Title: Tc00.1047053507053.30 (UfSP1/2/DUB catalytic domain-containing protein) in Trypanosoma cruzi [Q4DTK2]

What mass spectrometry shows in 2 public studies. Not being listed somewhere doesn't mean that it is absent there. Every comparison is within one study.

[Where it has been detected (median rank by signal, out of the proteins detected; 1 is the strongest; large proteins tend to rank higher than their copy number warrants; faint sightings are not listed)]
cultured cells (Trypanosoma cruzi with Rattus norvegicus)	no. 1800 of 3100 (1 study)
cultured cells	no. 2000 of 3300 (1 study)
epimastigotes	no. 3200 of 7500 (1 study)
amastigotes	no. 2500 of 4700 (1 study)

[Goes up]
metacyclic trypomastigotes vs epimastigotes — Trypanosoma cruzi Sylvio X10 metacyclic trypomastigotes purified from culture vs Trypanosoma cruzi Sylvio X10 epimastigotes from axenic culture — 2.1x (n=4)
amastigotes vs epimastigotes — Trypanosoma cruzi Sylvio X10 amastigotes purified from infected H9-C2 cardiomyocyte cultures vs Trypanosoma cruzi Sylvio X10 epimastigotes from axenic culture — 7x (n=4)
cell-derived trypomastigotes vs epimastigotes — Trypanosoma cruzi Sylvio X10 cell culture-derived trypomastigotes from infected H9-C2 cardiomyocyte cultures vs Trypanosoma cruzi Sylvio X10 epimastigotes from axenic culture — 8.2x (n=4)